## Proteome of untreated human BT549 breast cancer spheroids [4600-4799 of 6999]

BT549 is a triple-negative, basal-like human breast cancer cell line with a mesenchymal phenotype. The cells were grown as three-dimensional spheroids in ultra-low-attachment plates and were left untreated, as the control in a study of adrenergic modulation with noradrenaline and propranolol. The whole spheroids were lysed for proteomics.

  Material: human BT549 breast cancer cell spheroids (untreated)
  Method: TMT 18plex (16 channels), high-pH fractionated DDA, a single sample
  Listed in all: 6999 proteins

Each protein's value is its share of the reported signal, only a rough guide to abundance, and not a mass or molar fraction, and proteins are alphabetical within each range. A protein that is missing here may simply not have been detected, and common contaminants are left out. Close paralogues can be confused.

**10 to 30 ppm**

| symbol | protein |
| --- | --- |
| ACAD8 | Isobutyryl-CoA dehydrogenase, mitochondrial |
| ACBD6 | Acyl-CoA-binding domain-containing protein 6 |
| ACOT11 | Acyl-coenzyme A thioesterase 11 |
| ACTR6 | Actin-related protein 6 |
| AIFM2 | Ferroptosis suppressor protein 1 |
| AMDHD2 | N-acetylglucosamine-6-phosphate deacetylase |
| ANO6 | Anoctamin-6 |
| ARL2BP | ADP-ribosylation factor-like protein 2-binding protein |
| ARL6IP4 | ADP-ribosylation factor-like protein 6-interacting protein 4 |
| ARSA | Arylsulfatase A |
| ASDURF | ASNSD1 upstream open reading frame protein |
| ATPAF1 | ATP synthase mitochondrial F1 complex assembly factor 1 |
| AZGP1 | Zinc-alpha-2-glycoprotein |
| B3GALT6 | Beta-1,3-galactosyltransferase 6 |
| BIRC2 | Baculoviral IAP repeat-containing protein 2 |
| BRD2 | Bromodomain-containing protein 2 |
| C1D | Nuclear nucleic acid-binding protein C1D |
| C1GALT1 | Glycoprotein-N-acetylgalactosamine 3-beta-galactosyltransferase 1 |
| C5orf24 | UPF0461 protein C5orf24 |
| CA4 | Carbonic anhydrase 4 |
| CCDC102A | Coiled-coil domain-containing protein 102A |
| CCNA2 | Cyclin-A2 |
| CDCA8 | Borealin |
| CDK13 | Cyclin-dependent kinase 13 |
| CENPC | Centromere protein C |
| CENPV | Centromere protein V |
| CES2 | Cocaine esterase |
| CFAP298 | Cilia- and flagella-associated protein 298 |
| CLEC16A | Protein CLEC16A |
| CLSTN1 | Calsyntenin-1 |
| COA4 | Cytochrome c oxidase assembly factor 4 homolog, mitochondrial |
| COL2A1 | Collagen alpha-1(II) chain |
| COL5A2 | Collagen alpha-2(V) chain |
| COMMD2 | COMM domain-containing protein 2 |
| CRELD1 | Protein disulfide isomerase CRELD1 |
| CUL7 | Cullin-7 |
| CXorf38 | Uncharacterized protein CXorf38 |
| CYP27A1 | Sterol 26-hydroxylase, mitochondrial |
| DCAF6 | DDB1- and CUL4-associated factor 6 |
| DCBLD2 | Discoidin, CUB and LCCL domain-containing protein 2 |
| DHPS | Deoxyhypusine synthase |
| DOCK9 | Dedicator of cytokinesis protein 9 |
| DPH6 | Diphthine--ammonia ligase |
| DSTYK | Dual serine/threonine and tyrosine protein kinase |
| ECD | Protein ecdysoneless homolog |
| EEPD1 | Endonuclease/exonuclease/phosphatase family domain-containing protein 1 |
| ENSEMBL:ENSBTAP00000025008 | (Bos taurus) hypothetical protein |
| ENTPD2 | Ectonucleoside triphosphate diphosphohydrolase 2 |
| EP300 | Histone acetyltransferase p300 |
| EPCAM | Epithelial cell adhesion molecule |
| ETV6 | Transcription factor ETV6 |
| EXD2 | Exonuclease 3'-5' domain-containing protein 2 |
| EXOSC9 | Exosome complex component RRP45 |
| FAM219A | Protein FAM219A |
| FAM3A | Protein FAM3A |
| FAM83D | Protein FAM83D |
| FAM98A | Protein FAM98A |
| FBXL12 | F-box/LRR-repeat protein 12 |
| FBXW2 | F-box/WD repeat-containing protein 2 |
| GDPGP1 | GDP-D-glucose phosphorylase 1 |
| GIGYF1 | GRB10-interacting GYF protein 1 |
| GPATCH1 | G patch domain-containing protein 1 |
| GPRC5C | G-protein coupled receptor family C group 5 member C |
| GREB1 | Protein GREB1 |
| GRHL2 | Grainyhead-like protein 2 homolog |
| HAUS1 | HAUS augmin-like complex subunit 1 |
| HAUS5 | HAUS augmin-like complex subunit 5 |
| HEXIM2 | Protein HEXIM2 |
| HIRIP3 | HIRA-interacting protein 3 |
| HPD | 4-hydroxyphenylpyruvate dioxygenase |
| HSD17B8 | (3R)-3-hydroxyacyl-CoA dehydrogenase |
| IFI44 | Interferon-induced protein 44 |
| IFT25 | Intraflagellar transport protein 25 homolog |
| INPP4B | Inositol polyphosphate 4-phosphatase type II |
| INTS4 | Integrator complex subunit 4 |
| INTS6 | Integrator complex subunit 6 |
| IPO13 | Importin-13 |
| IRF2BP1 | Interferon regulatory factor 2-binding protein 1 |
| KATNA1 | Katanin p60 ATPase-containing subunit A1 |
| KCTD10 | BTB/POZ domain-containing adapter for CUL3-mediated RhoA degradation protein 3 |
| LAD1 | Ladinin-1 |
| LPGAT1 | Acyl-CoA:lysophosphatidylglycerol acyltransferase 1 |
| LPIN3 | Phosphatidate phosphatase LPIN3 |
| LRRC1 | Leucine-rich repeat-containing protein 1 |
| LYST | Lysosomal-trafficking regulator |
| MAFF | Transcription factor MafF |
| MANBA | Beta-mannosidase |
| MAP3K6 | Mitogen-activated protein kinase kinase kinase 6 |
| MAPK13 | Mitogen-activated protein kinase 13 |
| MAPK9 | Mitogen-activated protein kinase 9 |
| MED11 | Mediator of RNA polymerase II transcription subunit 11 |
| MED17 | Mediator of RNA polymerase II transcription subunit 17 |
| MED27 | Mediator of RNA polymerase II transcription subunit 27 |
| MIER1 | Mesoderm induction early response protein 1 |
| MIF4GD | MIF4G domain-containing protein |
| MIOS | GATOR2 complex protein MIOS |
| MLPH | Melanophilin |
| MOB4 | MOB-like protein phocein |
| MOCS2 | Molybdopterin synthase catalytic subunit |
| MON1B | Vacuolar fusion protein MON1 homolog B |
| MPHOSPH6 | M-phase phosphoprotein 6 |
| MRM1 | rRNA methyltransferase 1, mitochondrial |
| MRPL42 | Large ribosomal subunit protein mL42 |
| MRPS11 | Small ribosomal subunit protein uS11m |
| MTO1 | 5-taurinomethyluridine-[tRNA] synthase subunit MTO1, mitochondrial |
| MUL1 | Mitochondrial ubiquitin ligase activator of NFKB 1 |
| NADK | NAD kinase |
| NBEAL2 | Neurobeachin-like protein 2 |
| NCDN | Neurochondrin |
| NDUFA2 | NADH dehydrogenase [ubiquinone] 1 alpha subcomplex subunit 2 |
| NDUFB11 | NADH dehydrogenase [ubiquinone] 1 beta subcomplex subunit 11, mitochondrial |
| NDUFB7 | NADH dehydrogenase [ubiquinone] 1 beta subcomplex subunit 7 |
| NEBL | Nebulette |
| NECTIN3 | Nectin-3 |
| NFATC2IP | NFATC2-interacting protein |
| NOM1 | Nucleolar MIF4G domain-containing protein 1 |
| OSTF1 | Osteoclast-stimulating factor 1 |
| PACSIN1 | Protein kinase C and casein kinase substrate in neurons protein 1 |
| PAFAH2 | Platelet-activating factor acetylhydrolase 2, cytoplasmic |
| PCDH7 | Protocadherin-7 |
| PCF11 | Pre-mRNA cleavage complex 2 protein Pcf11 |
| PEX11B | Peroxisomal membrane protein 11B |
| PFKFB4 | 6-phosphofructo-2-kinase/fructose-2,6-bisphosphatase 4 |
| PIK3CA | Phosphatidylinositol 4,5-bisphosphate 3-kinase catalytic subunit alpha isoform |
| PLEKHM2 | Pleckstrin homology domain-containing family M member 2 |
| POFUT1 | GDP-fucose protein O-fucosyltransferase 1 |
| POSTN | Periostin |
| PPP1R14B | Protein phosphatase 1 regulatory subunit 14B |
| PPP1R16A | Protein phosphatase 1 regulatory subunit 16A |
| PPP1R21 | Protein phosphatase 1 regulatory subunit 21 |
| PPP2R5C | Serine/threonine-protein phosphatase 2A 56 kDa regulatory subunit gamma isoform |
| PREX1 | Phosphatidylinositol 3,4,5-trisphosphate-dependent Rac exchanger 1 protein |
| PRKRIP1 | PRKR-interacting protein 1 |
| PSMG1 | Proteasome assembly chaperone 1 |
| PTBP2 | Polypyrimidine tract-binding protein 2 |
| PTPMT1 | Phosphatidylglycerophosphatase and protein-tyrosine phosphatase 1 |
| PTPRJ | Receptor-type tyrosine-protein phosphatase eta |
| RAB33B | Ras-related protein Rab-33B |
| RAPGEF6 | Rap guanine nucleotide exchange factor 6 |
| RBM19 | Probable RNA-binding protein 19 |
| RBM45 | RNA-binding protein 45 |
| RBP1 | Retinol-binding protein 1 |
| RIN1 | Ras and Rab interactor 1 |
| RIOX2 | Ribosomal oxygenase 2 |
| RNASEH2B | Ribonuclease H2 subunit B |
| RNF13 | E3 ubiquitin-protein ligase RNF13 |
| RNF19A | E3 ubiquitin-protein ligase RNF19A |
| SASH1 | SAM and SH3 domain-containing protein 1 |
| SCAF1 | Splicing factor, arginine/serine-rich 19 |
| SCIN | Scinderin |
| SDC4 | Syndecan-4 |
| SERINC1 | Serine incorporator 1 |
| SERPINE1 | Plasminogen activator inhibitor 1 |
| SH3PXD2A | SH3 and PX domain-containing protein 2A |
| SHPK | Sedoheptulokinase |
| SLC25A19 | Mitochondrial thiamine pyrophosphate carrier |
| SMAD2 | Mothers against decapentaplegic homolog 2 |
| SMG7 | Nonsense-mediated mRNA decay factor SMG7 |
| SMYD5 | Protein-lysine N-trimethyltransferase SMYD5 |
| SORCS2 | VPS10 domain-containing receptor SorCS2 |
| SPATA20 | Spermatogenesis-associated protein 20 |
| SPOUT1 | 28S rRNA (uridine-N(3))-methyltransferase |
| SS18 | Protein SSXT |
| STAM2 | Signal transducing adapter molecule 2 |
| STAMBP | STAM-binding protein |
| STBD1 | Starch-binding domain-containing protein 1 |
| SUDS3 | Sin3 histone deacetylase corepressor complex component SDS3 |
| SULT1A1 | Sulfotransferase 1A1 |
| SYNC | Syncoilin |
| TBC1D25 | TBC1 domain family member 25 |
| TBCEL | Tubulin-specific chaperone cofactor E-like protein |
| TC2N | Tandem C2 domains nuclear protein |
| TIMM29 | Mitochondrial import inner membrane translocase subunit Tim29 |
| TMEM160 | Transmembrane protein 160 |
| TMEM68 | DGAT1/2-independent enzyme synthesizing storage lipids |
| TMEM9B | Transmembrane protein 9B |
| TOMM5 | Mitochondrial import receptor subunit TOM5 homolog |
| TRAPPC1 | Trafficking protein particle complex subunit 1 |
| TSPYL5 | Testis-specific Y-encoded-like protein 5 |
| TTC17 | Tetratricopeptide repeat protein 17 |
| TTC38 | Tetratricopeptide repeat protein 38 |
| TTL | Tubulin--tyrosine ligase |
| TUT1 | Speckle targeted PIP5K1A-regulated poly(A) polymerase |
| TXNL4A | Thioredoxin-like protein 4A |
| UBAP1 | Ubiquitin-associated protein 1 |
| UBE2T | Ubiquitin-conjugating enzyme E2 T |
| UFSP2 | Ufm1-specific protease 2 |
| UPP1 | Uridine phosphorylase 1 |
| UROD | Uroporphyrinogen decarboxylase |
| UTP18 | U3 small nucleolar RNA-associated protein 18 homolog |
| VPS37B | Vacuolar protein sorting-associated protein 37B |
| WDR37 | WD repeat-containing protein 37 |
| WDR74 | WD repeat-containing protein 74 |
| WIPI2 | WD repeat domain phosphoinositide-interacting protein 2 |
| XIAP | E3 ubiquitin-protein ligase XIAP |
| ZC3H7B | Zinc finger CCCH domain-containing protein 7B |
| ZFAND1 | AN1-type zinc finger protein 1 |
| ZNF318 | Zinc finger protein 318 |
| ZNF574 | Zinc finger protein 574 |
| ZSCAN18 | Zinc finger and SCAN domain-containing protein 18 |